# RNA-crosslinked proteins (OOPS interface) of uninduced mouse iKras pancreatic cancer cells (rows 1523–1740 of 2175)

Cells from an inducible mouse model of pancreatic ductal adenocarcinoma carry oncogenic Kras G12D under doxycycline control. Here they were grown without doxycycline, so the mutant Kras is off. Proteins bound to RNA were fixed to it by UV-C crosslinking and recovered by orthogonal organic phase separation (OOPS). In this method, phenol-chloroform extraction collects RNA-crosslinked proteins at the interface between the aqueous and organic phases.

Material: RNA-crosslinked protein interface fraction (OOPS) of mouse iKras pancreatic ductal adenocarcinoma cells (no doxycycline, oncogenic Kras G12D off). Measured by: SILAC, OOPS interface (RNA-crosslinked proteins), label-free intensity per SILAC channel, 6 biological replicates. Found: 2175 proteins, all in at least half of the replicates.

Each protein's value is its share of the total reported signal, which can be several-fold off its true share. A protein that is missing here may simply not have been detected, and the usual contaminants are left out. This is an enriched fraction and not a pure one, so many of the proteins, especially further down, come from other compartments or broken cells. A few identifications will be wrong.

- Etfb [Q9DCW4]; 16 ppm, found in 4 of 6
- Ap2a2 [P17427]; 16 ppm, found in 5 of 6
- Ethe1 [Q9DCM0]; 16 ppm, found in 3 of 6
- Ppp4r1 [Q8K2V1]; 16 ppm, found in 5 of 6
- Scarf2 [P59222]; 16 ppm, found in 4 of 6
- Trmt2a [Q8BNV1]; 16 ppm, found in 5 of 6
- Setd1a [E9PYH6]; 16 ppm, found in 4 of 6
- Hadha [Q8BMS1]; 16 ppm, found in 5 of 6
- Serpinb6b [O08804]; 16 ppm, found in 4 of 6
- Gsdmd [Q9D8T2]; 16 ppm, found in 4 of 6
- Niban1 [Q3UW53]; 16 ppm, found in 5 of 6
- Dnajc8 [Q6NZB0]; 16 ppm, found in 4 of 6
- Cnot3 [Q8K0V4]; 16 ppm, found in 3 of 6
- Cox6b1 [P56391]; 16 ppm, found in 5 of 6
- Tp53bp1 [P70399]; 16 ppm
- Gss [P51855]; 16 ppm, found in 4 of 6
- Isg20 [Q9JL16]; 16 ppm, found in 5 of 6
- Mrpl48 [Q8JZS9]; 16 ppm, found in 5 of 6
- Flii [Q9JJ28]; 16 ppm, found in 5 of 6
- Psat1 [Q99K85]; 16 ppm, found in 4 of 6
- Dbi [P31786]; 16 ppm, found in 3 of 6
- Ndufa10 [Q99LC3]; 16 ppm, found in 3 of 6
- Osbpl3 [Q9DBS9]; 15 ppm, found in 4 of 6
- Vapb [Q9QY76]; 15 ppm, found in 4 of 6
- Mbd3 [Q9Z2D8]; 15 ppm, found in 3 of 6
- Strn3 [Q9ERG2]; 15 ppm, found in 3 of 6
- Dhx29 [Q6PGC1]; 15 ppm, found in 4 of 6
- Sntb2 [Q61235]; 15 ppm, found in 5 of 6
- Erbb2 [P70424]; 15 ppm, found in 3 of 6
- Myo5a [Q99104]; 15 ppm, found in 3 of 6
- Rprd1a [Q8VDS4]; 15 ppm, found in 3 of 6
- Junb [P09450]; 15 ppm, found in 4 of 6
- Gfus [P23591]; 15 ppm, found in 4 of 6
- Sri [Q6P069]; 15 ppm, found in 4 of 6
- Smarce1 [O54941]; 15 ppm, found in 3 of 6
- Shroom4 [Q1W617]; 15 ppm, found in 4 of 6
- Smchd1 [Q6P5D8]; 15 ppm, found in 5 of 6
- Pitrm1 [Q8K411]; 15 ppm, found in 4 of 6
- Stk24 [Q99KH8]; 15 ppm, found in 5 of 6
- Ctse [P70269]; 15 ppm, found in 3 of 6
- Abcc4 [E9Q236]; 15 ppm, found in 3 of 6
- Adsl [P54822]; 15 ppm, found in 3 of 6
- Irf2bp1 [Q8R3Y8]; 15 ppm, found in 3 of 6
- Srgap2 [Q91Z67]; 15 ppm
- Csnk1d [Q9DC28]; 15 ppm, found in 3 of 6
- Ccdc86 [Q9JJ89]; 14 ppm, found in 3 of 6
- Mrpl3 [Q99N95]; 14 ppm, found in 5 of 6
- Mtcl1 [Q3UHU5]; 14 ppm, found in 3 of 6
- Dut [Q9CQ43]; 14 ppm, found in 4 of 6
- Frmd8 [Q3UFK8]; 14 ppm, found in 4 of 6
- Commd3 [Q63829]; 14 ppm, found in 4 of 6
- Sidt2 [Q8CIF6]; 14 ppm, found in 3 of 6
- Mrps15 [Q9DC71]; 14 ppm, found in 3 of 6
- Fosl2 [P47930]; 14 ppm, found in 3 of 6
- Ephx2 [P34914]; 14 ppm, found in 5 of 6
- Pde4dip [Q80YT7]; 14 ppm, found in 3 of 6
- Ascc2 [Q91WR3]; 14 ppm, found in 5 of 6
- Smc2 [Q8CG48]; 14 ppm, found in 5 of 6
- Pygb [Q8CI94]; 14 ppm, found in 3 of 6
- Shroom2 [A2ALU4]; 14 ppm, found in 4 of 6
- Inava [Q7TN12]; 14 ppm, found in 3 of 6
- Kin [Q8K339]; 14 ppm, found in 3 of 6
- Tcf20 [Q9EPQ8]; 14 ppm, found in 4 of 6
- Kpna6 [O35345]; 14 ppm, found in 5 of 6
- Cuta [Q9CQ89]; 14 ppm, found in 5 of 6
- Spr [Q64105]; 14 ppm, found in 3 of 6
- Mtrex [Q9CZU3]; 14 ppm, found in 5 of 6
- Npnt [Q91V88]; 14 ppm, found in 3 of 6
- Psmb6 [Q60692]; 14 ppm
- Lamtor1 [Q9CQ22]; 14 ppm, found in 5 of 6
- Arpc5l [Q9D898]; 14 ppm, found in 5 of 6
- Tmem176b [Q9R1Q6]; 14 ppm, found in 3 of 6
- Upf3b [Q3ULL6]; 13 ppm, found in 3 of 6
- Pafah1b3 [Q61205]; 13 ppm, found in 5 of 6
- Chlsn [Q9CXL3]; 13 ppm, found in 3 of 6
- Chmp4b [Q9D8B3]; 13 ppm, found in 3 of 6
- Fnbp4 [Q6ZQ03]; 13 ppm, found in 3 of 6
- Por [P37040]; 13 ppm, found in 3 of 6
- Pmm2 [Q9Z2M7]; 13 ppm, found in 3 of 6
- Tnfrsf10b [Q9QZM4]; 13 ppm, found in 3 of 6
- Fam120c [Q8C3F2]; 13 ppm, found in 3 of 6
- Elob [P62869]; 13 ppm, found in 4 of 6
- Psmd7 [P26516]; 13 ppm, found in 3 of 6
- Nup62 [Q63850]; 13 ppm, found in 3 of 6
- Ppa2 [Q91VM9]; 13 ppm, found in 3 of 6
- Zc3hav1 [Q3UPF5]; 13 ppm, found in 5 of 6
- Eya3 [Q6P4T3]; 13 ppm, found in 5 of 6
- Bag5 [Q8CI32]; 13 ppm, found in 4 of 6
- Pml [Q60953]; 13 ppm, found in 3 of 6
- Nhsl3 [A2A7S8]; 13 ppm, found in 3 of 6
- Mrpl40 [Q9Z2Q5]; 13 ppm, found in 5 of 6
- Ssr3 [Q9DCF9]; 13 ppm, found in 3 of 6
- Spp1 [P10923]; 13 ppm, found in 4 of 6
- Dnpep [Q9Z2W0]; 13 ppm, found in 4 of 6
- Nmral1 [Q8K2T1]; 13 ppm, found in 3 of 6
- Cox5a [P12787]; 13 ppm, found in 4 of 6
- Gm21992 [B0LM42]; 13 ppm, found in 5 of 6
- Washc2 [Q6PGL7]; 13 ppm, found in 3 of 6
- Kif1c [O35071]; 13 ppm, found in 4 of 6
- Rtf2 [Q99K95]; 12 ppm, found in 4 of 6
- Ogfr [Q99PG2]; 12 ppm, found in 5 of 6
- Cpeb4 [Q7TN98]; 12 ppm, found in 4 of 6
- Prc1 [Q99K43]; 12 ppm, found in 3 of 6
- Atxn10 [P28658]; 12 ppm, found in 5 of 6
- Asph [Q8BSY0]; 12 ppm, found in 5 of 6
- Mrps34 [Q9JIK9]; 12 ppm, found in 5 of 6
- Tollip [Q9QZ06]; 12 ppm, found in 5 of 6
- Epdr1 [Q99M71]; 12 ppm, found in 3 of 6
- Prpf4 [Q9DAW6]; 12 ppm, found in 3 of 6
- Ipo9 [Q91YE6]; 12 ppm, found in 5 of 6
- Cln5 [Q3UMW8]; 12 ppm, found in 3 of 6
- Txndc12 [Q9CQU0]; 12 ppm, found in 3 of 6
- Ehd4 [Q9EQP2]; 12 ppm, found in 5 of 6
- Fam114a1 [Q9D281]; 12 ppm, found in 3 of 6
- Gart [Q64737]; 12 ppm, found in 5 of 6
- Zfp36l1 [P23950]; 12 ppm, found in 4 of 6
- Eif2ak2 [Q03963]; 12 ppm, found in 5 of 6
- Irgm1 [Q60766]; 12 ppm, found in 3 of 6
- Casc3 [Q8K3W3]; 12 ppm, found in 3 of 6
- Ndufa8 [Q9DCJ5]; 12 ppm, found in 3 of 6
- Pitpna [P53810]; 12 ppm, found in 3 of 6
- Umps [P13439]; 12 ppm, found in 4 of 6
- Crip1 [P63254]; 12 ppm, found in 4 of 6
- Rras2 [P62071]; 12 ppm, found in 3 of 6
- Prpf18 [Q8BM39]; 12 ppm, found in 4 of 6
- Clip1 [Q922J3]; 12 ppm, found in 5 of 6
- Trmt1 [Q3TX08]; 12 ppm, found in 3 of 6
- Daxx [O35613]; 12 ppm, found in 3 of 6
- Riok3 [Q9DBU3]; 12 ppm, found in 3 of 6
- Mrpl46 [Q9EQI8]; 12 ppm, found in 5 of 6
- Pno1 [Q9CPS7]; 12 ppm, found in 3 of 6
- Plod3 [Q9R0E1]; 12 ppm, found in 4 of 6
- RO60 [O08848]; 11 ppm, found in 4 of 6
- Ppfia3/Ppfia2 [P60469]; 11 ppm, found in 4 of 6
- Sympk [Q80X82]; 11 ppm, found in 3 of 6
- Llph [Q9D945]; 11 ppm, found in 5 of 6
- Ltv1 [Q6NSQ7]; 11 ppm, found in 5 of 6
- Rpe [Q8VEE0]; 11 ppm, found in 3 of 6
- Lurap1l [Q8K2P1]; 11 ppm, found in 3 of 6
- Ubr5 [Q80TP3]; 11 ppm, found in 5 of 6
- Ciapin1 [Q8WTY4]; 11 ppm, found in 4 of 6
- Dhx8 [A2A4P0]; 11 ppm, found in 3 of 6
- Amdhd2 [Q8JZV7]; 11 ppm, found in 4 of 6
- Stom [P54116]; 11 ppm, found in 3 of 6
- Rbm12 [Q8R4X3]; 11 ppm, found in 5 of 6
- Foxp1 [P58462]; 11 ppm, found in 4 of 6
- Ppie [Q9QZH3]; 11 ppm, found in 3 of 6
- Gamt [O35969]; 11 ppm, found in 3 of 6
- Ncoa4 [Q5U4H9]; 11 ppm, found in 4 of 6
- Slc12a6 [Q924N4]; 11 ppm, found in 3 of 6
- Mcam [Q8R2Y2]; 11 ppm, found in 3 of 6
- Nagpa [Q8BJ48]; 11 ppm, found in 4 of 6
- Nup155 [Q99P88]; 11 ppm, found in 5 of 6
- Ppp1r13b [Q62415]; 11 ppm, found in 3 of 6
- Myo10 [F8VQB6]; 11 ppm, found in 4 of 6
- Kif2a [P28740]; 11 ppm, found in 4 of 6
- Trnt1 [Q8K1J6]; 11 ppm, found in 3 of 6
- Hdac6 [Q9Z2V5]; 11 ppm, found in 3 of 6
- Glrx3 [Q9CQM9]; 11 ppm, found in 5 of 6
- Itpr3 [P70227]; 11 ppm, found in 3 of 6
- Diaph1 [O08808]; 11 ppm, found in 5 of 6
- Taok1 [Q5F2E8]; 11 ppm, found in 4 of 6
- Ppp1r12c [Q3UMT1]; 11 ppm, found in 3 of 6
- Snx6 [Q6P8X1]; 10 ppm, found in 3 of 6
- Pycr2 [Q922Q4]; 10 ppm, found in 4 of 6
- Polr1c [P52432]; 10 ppm, found in 4 of 6
- Usp15 [Q8R5H1]; 10 ppm, found in 4 of 6
- Dnm2 [P39054]; 10 ppm, found in 4 of 6
- Pfkl [P12382]; 10 ppm, found in 3 of 6
- Bloc1s4 [Q8VED2]; 10 ppm, found in 3 of 6
- Abcf3 [Q8K268]; 10 ppm, found in 3 of 6
- Ccdc12 [Q8R344]; 10 ppm, found in 4 of 6
- Dcaf8 [Q8N7N5]; 10 ppm, found in 3 of 6
- Wdr74 [Q8VCG3]; 10 ppm, found in 3 of 6
- Srpk2 [O54781]; 10 ppm, found in 4 of 6
- Rp2 [Q9EPK2]; 10 ppm, found in 3 of 6
- Nle1 [Q8VEJ4]; 10 ppm, found in 3 of 6
- Wnk1 [P83741]; 10 ppm, found in 3 of 6
- Gaa [P70699]; 10 ppm, found in 4 of 6
- Cep63 [Q3UPP8]; 10 ppm, found in 5 of 6
- Cst3 [P21460]; 9.9 ppm, found in 4 of 6
- Glod4 [Q9CPV4]; 9.8 ppm, found in 3 of 6
- Pkd2 [O35245]; 9.8 ppm, found in 5 of 6
- Rcc1 [Q8VE37]; 9.7 ppm, found in 3 of 6
- Pkp4 [Q68FH0]; 9.7 ppm, found in 3 of 6
- Ppp4r4 [Q8C0Y0]; 9.7 ppm, found in 3 of 6
- Akap13 [E9Q394]; 9.7 ppm, found in 4 of 6
- Pphln1 [Q8K2H1]; 9.7 ppm, found in 3 of 6
- Srsf4 [Q8VE97]; 9.6 ppm, found in 4 of 6
- Supt4h1b/Supt4h1a [Q9Z199]; 9.6 ppm, found in 3 of 6
- Ipo5 [Q8BKC5]; 9.6 ppm, found in 4 of 6
- Dab2ip [Q3UHC7]; 9.6 ppm, found in 3 of 6
- Zbtb7a [O88939]; 9.6 ppm, found in 5 of 6
- Lsr [Q99KG5]; 9.5 ppm, found in 3 of 6
- Cyb5b [Q9CQX2]; 9.5 ppm, found in 4 of 6
- Rbm41 [Q8JZV4]; 9.5 ppm, found in 4 of 6
- Utp3 [Q9JI13]; 9.5 ppm, found in 3 of 6
- Unc119b [Q8C4B4]; 9.4 ppm, found in 4 of 6
- Atad2 [Q8CDM1]; 9.4 ppm, found in 5 of 6
- Rab7a [P51150]; 9.4 ppm, found in 3 of 6
- Fgd3 [O88842]; 9.4 ppm, found in 5 of 6
- Sh3glb2 [Q8R3V5]; 9.4 ppm, found in 3 of 6
- Golph3 [Q9CRA5]; 9.4 ppm, found in 3 of 6
- Nup43 [P59235]; 9.3 ppm, found in 3 of 6
- Htra1 [Q9R118]; 9.3 ppm, found in 5 of 6
- Ap2b1 [Q9DBG3]; 9.3 ppm, found in 5 of 6
- Ube2l3 [P68037]; 9.2 ppm, found in 5 of 6
- Ncbp1 [Q3UYV9]; 9.2 ppm, found in 5 of 6
- Gps2 [Q921N8]; 9.2 ppm, found in 3 of 6
- Zfp646 [Q6NV66]; 9.2 ppm, found in 4 of 6
- Secisbp2 [Q3U1C4]; 9.2 ppm, found in 3 of 6
- Ep400 [Q8CHI8]; 9.2 ppm, found in 5 of 6
- Ago2 [Q8CJG0]; 9.1 ppm, found in 3 of 6
- Elp1 [Q7TT37]; 9.1 ppm, found in 3 of 6
- Pds5b [Q4VA53]; 9.1 ppm, found in 3 of 6
- Gtf2b [P62915]; 9 ppm, found in 3 of 6
- Nans [Q99J77]; 9 ppm, found in 3 of 6
- Arid1b [E9Q4N7]; 9 ppm, found in 3 of 6